**GTP-binding protein REM 1 (Rem1), Mus musculus**

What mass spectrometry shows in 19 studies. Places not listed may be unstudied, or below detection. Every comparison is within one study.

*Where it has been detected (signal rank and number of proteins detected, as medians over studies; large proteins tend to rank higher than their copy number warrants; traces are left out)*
- kidney glomerulus: no. 2800 of 8800 (1 study)
- mesangial cells: no. 2000 of 3500 (1 study)
- C2C12 cells: no. 2800 of 6100 (2 studies, 2400 to 3200)
- glomeruli: no. 4100 of 9700 (1 study)
- glomerular endothelial cells: no. 2800 of 4000 (1 study)
- glomerulus: no. 3900 of 7400 (2 studies, 3100 to 4800)
- kidney: no. 4100 of 7400 (4 studies, 2800 to 4900)
- lung: no. 4700 of 8800 (4 studies, 3600 to 5600)
- bone marrow inflammatory monocytes: no. 4300 of 6700 (1 study)
- spleen: no. 5100 of 7800 (2 studies, 3900 to 6300)
- testis: no. 5900 of 8600 (1 study)

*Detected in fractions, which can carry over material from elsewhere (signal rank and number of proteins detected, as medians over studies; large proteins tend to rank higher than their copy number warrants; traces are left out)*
- C2C12 cells, cytoplasm: no. 1900 of 6900 (1 study)

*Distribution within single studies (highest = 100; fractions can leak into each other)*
- mesangial cells 100, glomerular endothelial cells 48

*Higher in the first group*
- mouse EPP2 pancreatic cancer cells with doxycycline-induced Cas9 | Elp3 knockout vs control, both DMSO | 2.2-fold (n=5)
- mouse EPP2 pancreatic cancer cells with doxycycline-induced Cas9 | Ctu1 knockout vs control, both with 50 nM rapamycin | 1.9-fold (n=5)
- mouse EPP2 pancreatic cancer cells with doxycycline-induced Cas9 | Elp3 knockout vs control, both with 50 nM rapamycin | 3.1-fold (n=5)
- mouse EPP2 pancreatic cancer cells with doxycycline-induced Cas9 | 50 nM rapamycin (40 h) vs DMSO in Ctu1 knockout cells | 1.8-fold (n=5)
- mouse EPP2 pancreatic cancer cells with doxycycline-induced Cas9 | 50 nM rapamycin (40 h) vs DMSO in Elp3 knockout cells | 1.9-fold (n=5)
- lung tissue of mice | bleomycin-induced fibrosis at day 28 vs healthy day 0 | 1.6-fold (n=4)
- spleen of C57BL/6J mice | 4 weeks vs 1 week of age | 1.8-fold (n=10)

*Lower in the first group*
- decellularized extracellular matrix of colon from mice | DSS colitis day 10 vs healthy | 1.6-fold (n=5)
- decellularized extracellular matrix of colon from mice | DSS colitis day 80 vs healthy | 1.5-fold (n=5)
- kidney of C57BL/6J mice | 4 weeks vs 1 week of age | 2.4-fold (n=10)

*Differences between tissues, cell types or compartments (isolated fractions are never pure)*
- Mus musculus | mesangial cells vs endothelial cells | 2.1-fold higher (n=5)

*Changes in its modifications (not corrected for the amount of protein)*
- S256 phosphorylation (O35929): quiescent primary lung fibroblasts from mice, grown to confluence in culture | 450 mOsm/l medium vs 350 mOsm/l control, both at 37 °C | 1.6-fold lower (n=2)